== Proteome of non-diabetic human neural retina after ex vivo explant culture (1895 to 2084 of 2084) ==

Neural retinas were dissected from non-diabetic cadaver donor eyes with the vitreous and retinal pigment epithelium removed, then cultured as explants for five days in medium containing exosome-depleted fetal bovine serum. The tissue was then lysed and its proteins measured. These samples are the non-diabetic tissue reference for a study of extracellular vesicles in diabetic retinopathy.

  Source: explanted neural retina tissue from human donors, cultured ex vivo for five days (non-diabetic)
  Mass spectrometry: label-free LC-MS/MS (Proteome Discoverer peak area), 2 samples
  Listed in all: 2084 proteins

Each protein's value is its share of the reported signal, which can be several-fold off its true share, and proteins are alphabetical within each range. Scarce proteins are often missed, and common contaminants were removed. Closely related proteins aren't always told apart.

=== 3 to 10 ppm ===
Symbol	Name
ABCA8	ABC-type organic anion transporter ABCA8
ABLIM3	Actin-binding LIM protein 3
ACOT1	Acyl-coenzyme A thioesterase 1
ACTR10	Actin-related protein 10
AFG3L2	Mitochondrial inner membrane m-AAA protease component AFG3L2
AKR1B10	Aldo-keto reductase family 1 member B10
AP1M1	AP-1 complex subunit mu-1
AP2S1	AP-2 complex subunit sigma
APP	Gamma-secretase C-terminal fragment 59
ARL1	ADP-ribosylation factor-like protein 1
ARPP19	cAMP-regulated phosphoprotein 19
ATP1B3	Sodium/potassium-transporting ATPase subunit beta-3
AUH	Methylglutaconyl-CoA hydratase, mitochondrial
BCLAF1	Bcl-2-associated transcription factor 1
BPGM	Bisphosphoglycerate mutase
BRK1	Protein BRICK1
CBX5	Chromobox protein homolog 5
CD99L2	CD99 antigen-like protein 2
CDC37	Hsp90 co-chaperone Cdc37
CHD4	Chromodomain-helicase-DNA-binding protein 4
CHI3L1	Chitinase-3-like protein 1
CLIP2	CAP-Gly domain-containing linker protein 2
CNBP	CCHC-type zinc finger nucleic acid binding protein
COBLL1	Cordon-bleu protein-like 1
COL1A2	Collagen alpha-2(I) chain
COL6A3	Collagen alpha-3(VI) chain
COPS2	COP9 signalosome complex subunit 2
CSRP2	Cysteine and glycine-rich protein 2
CTPS1	CTP synthase 1
CTPS2	CTP synthase 2
CYBRD1	Plasma membrane ascorbate-dependent reductase CYBRD1
DAG1	Dystroglycan 1
DCLK2	Doublecortin and CaM kinase-like 2, isoform CRA_c
DCTD	Deoxycytidylate deaminase
DCTN3	Dynactin subunit 3
DCTN4	Dynactin subunit 4
DKC1	H/ACA ribonucleoprotein complex subunit DKC1
DLG4	Disks large homolog 4
DNAJB11	DnaJ homolog subfamily B member 11
DNAJC8	DnaJ homolog subfamily C member 8
DST	Dystonin
DTD1	D-aminoacyl-tRNA deacylase 1
EEA1	Early endosome antigen 1
EGFR	EGFR protein
EIF2AK2	Interferon-induced, double-stranded RNA-activated protein kinase
EIF3F	Eukaryotic translation initiation factor 3 subunit F
EIF3J	Eukaryotic translation initiation factor 3 subunit J
EIF4B	Eukaryotic translation initiation factor 4B
EMILIN1	EMILIN-1
ENSA	Alpha-endosulfine
FAIM	Fas apoptotic inhibitory molecule 1
FAM3C	Protein FAM3C
FBXO22	F-box only protein 22
FGF1	Fibroblast growth factor 1
FN3KRP	Ketosamine-3-kinase
FRMD5	FERM domain-containing protein 5
FTO	Alpha-ketoglutarate-dependent dioxygenase FTO
G3BP2	Ras GTPase-activating protein-binding protein 2
GAK	Cyclin-G-associated kinase
GLG1	Golgi apparatus protein 1
GMPS	GMP synthase [glutamine-hydrolyzing]
GPT	Alanine aminotransferase 1
HARS	Histidine--tRNA ligase, cytoplasmic
HEBP1	Heme-binding protein 1
IGHM	Ig mu chain C region
IK	Protein Red
ILK	Scaffold protein ILK
ITGAV	Integrin alpha-V
KLC4	Kinesin light chain 4
LGALS3BP	Galectin-3-binding protein
LIG3	DNA ligase 3
LIMS1	LIM and senescent cell antigen-like-containing domain protein 1
LYPLA2	Acyl-protein thioesterase 2
MACROD1	ADP-ribose glycohydrolase MACROD1
MAP7D1	MAP7 domain-containing protein 1
MCAM	Cell surface glycoprotein MUC18
MNDA	Myeloid cell nuclear differentiation antigen
MPST	3-mercaptopyruvate sulfurtransferase
MT3	Metallothionein-3
MTA1	Metastasis-associated protein MTA1
MTX1	Metaxin-1
NAE1	NEDD8-activating enzyme E1 regulatory subunit
NANS	N-acetylneuraminate-9-phosphate synthase
NRBP1	Nuclear receptor-binding protein
NRCAM	Neuronal cell adhesion molecule
NUDCD2	NudC domain-containing protein 2
NUDT3	Diphosphoinositol polyphosphate phosphohydrolase 1
OCRL	Inositol polyphosphate 5-phosphatase OCRL
ORC3	Origin recognition complex subunit 3
OXR1	Oxidation resistance protein 1
PACS1	Phosphofurin acidic cluster sorting protein 1
PACSIN2	Protein kinase C and casein kinase substrate in neurons protein 2
PDCD5	Programmed cell death protein 5
PFDN1	Prefoldin subunit 1
PHF5A	PHD finger-like domain-containing protein 5A
PIP4K2B	Phosphatidylinositol 5-phosphate 4-kinase type-2 beta
PLEKHO2	Pleckstrin homology domain-containing family O member 2
PLPBP	Pyridoxal phosphate homeostasis protein
PLXNB2	Plexin-B2
PNN	Pinin
PPCS	Phosphopantothenate--cysteine ligase
PPIF	Peptidyl-prolyl cis-trans isomerase F, mitochondrial
PPIG	Peptidyl-prolyl cis-trans isomerase
PREP	Prolyl endopeptidase
PRP4K	Serine/threonine-protein kinase PRP4 homolog
PRPF6	Pre-mRNA-processing factor 6
PSMB8	Proteasome subunit beta type-8
PYM1	Partner of Y14 and mago
QPRT	Nicotinate-nucleotide pyrophosphorylase [carboxylating]
RAD23A	UV excision repair protein RAD23 homolog A
RENBP	N-acylglucosamine 2-epimerase
RIC8A	Chaperone Ric-8A
RRBP1	Ribosome-binding protein 1
RSL1D1	Ribosomal L1 domain-containing protein 1
SCAF4	SR-related and CTD-associated factor 4
SCAMP5	Secretory carrier-associated membrane protein 5
SDSL	Serine dehydratase-like
SEC24C	Protein transport protein Sec24C
SEC31A	Protein transport protein Sec31A
SEC62	Translocation protein SEC62
SH3BGRL2	SH3 domain-binding glutamic acid-rich-like protein 2
SIRPA	Tyrosine-protein phosphatase non-receptor type substrate 1
SNRPA1	U2 small nuclear ribonucleoprotein A'
SNX2	Sorting nexin-2
SORBS1	Sorbin and SH3 domain-containing protein 1
SORCS2	VPS10 domain-containing receptor SorCS2
SPON1	Spondin-1
SPP1	Osteopontin
SPR	Sepiapterin reductase
STX4	Syntaxin-4
STXBP3	Syntaxin-binding protein 3
SUGT1	Protein SGT1 homolog
SYNGR1	Synaptogyrin-1
TBL1XR1	F-box-like/WD repeat-containing protein TBL1XR1
TJP1	Tight junction protein ZO-1
TMEM245	Transmembrane protein 245
TPP2	Tripeptidyl-peptidase 2
TPR	Nucleoprotein TPR
TRIM25	E3 ubiquitin/ISG15 ligase TRIM25
TSG101	Tumor susceptibility gene 101 protein
UBA5	Ubiquitin-like modifier-activating enzyme 5
UBXN1	UBX domain-containing protein 1
USP15	Ubiquitin carboxyl-terminal hydrolase 15
USP39	U4/U6.U5 tri-snRNP-associated protein 2
USP9X	Ubiquitin carboxyl-terminal hydrolase 9X
VPS25	Vacuolar protein-sorting-associated protein 25
VPS45	Vacuolar protein sorting-associated protein 45
VPS4A	Vacuolar protein sorting-associated protein 4A
WBP2	WW domain-binding protein 2
WRNIP1	ATPase WRNIP1
XPC	DNA repair protein complementing XP-C cells
XPO7	Exportin-7
YKT6	Synaptobrevin homolog YKT6
ZNF385A	Zinc finger protein 385A
ZYX	Zyxin

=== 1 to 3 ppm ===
Symbol	Description
ABCF1	ATP-binding cassette sub-family F member 1
ADNP	Activity-dependent neuroprotector homeobox protein
AIMP1	Aminoacyl tRNA synthase complex-interacting multifunctional protein 1
BBS7	BBSome complex member BBS7
CAVIN3	Caveolae-associated protein 3
CLGN	Calmegin
COL1A1	Collagen alpha-1(I) chain
CORO7	Coronin-7
CPT1C	Palmitoyl thioesterase CPT1C
DCTN5	Dynactin subunit 5
DENR	Density-regulated protein
EIF3H	Eukaryotic translation initiation factor 3 subunit H
ISCU	Iron-sulfur cluster assembly enzyme ISCU, mitochondrial
LRP1	Prolow-density lipoprotein receptor-related protein 1
LZTFL1	Leucine zipper transcription factor-like protein 1
MAZ	Myc-associated zinc finger protein
MFN2	Mitofusin-2
NDUFB5	NADH dehydrogenase [ubiquinone] 1 beta subcomplex subunit 5, mitochondrial
PRSS23	Serine protease 23
RNF170	E3 ubiquitin-protein ligase RNF170
SGTB	Small glutamine-rich tetratricopeptide repeat-containing protein beta
SMARCC2	SWI/SNF complex subunit SMARCC2
TCEAL6	Transcription elongation factor A protein-like 6
TNPO3	Transportin-3
WASHC4	WASH complex subunit 4
YY1	Transcriptional repressor protein YY1

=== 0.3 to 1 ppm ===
Gene	Protein
C18orf32	UPF0729 protein C18orf32
SLTM	SAFB-like transcription modulator
TERF2IP	Telomeric repeat-binding factor 2-interacting protein 1
TMOD3	Tropomodulin-3

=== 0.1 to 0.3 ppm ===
Gene name	Protein name
EIF3M	Eukaryotic translation initiation factor 3 subunit M
LARP1	La-related protein 1
MAP2K6	Dual specificity mitogen-activated protein kinase kinase 6
PPP6C	Serine/threonine-protein phosphatase 6 catalytic subunit

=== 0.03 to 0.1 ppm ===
Gene	Description
NUP37	Nucleoporin Nup37